**Oryza sativa Os05g0589600 (Os05g0589600 protein) [A0A0P0WRL1]**

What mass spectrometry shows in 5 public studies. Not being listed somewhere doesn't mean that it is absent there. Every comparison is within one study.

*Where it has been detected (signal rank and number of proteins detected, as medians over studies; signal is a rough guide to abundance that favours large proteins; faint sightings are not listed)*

cultured cells | rank 520 of 1900 (1 study)
seedling | rank 1000 of 4200 (1 study)
leaf | rank 2700 of 7500 (3 studies, 2000 to 4100)
seed | rank 3700 of 6000 (1 study)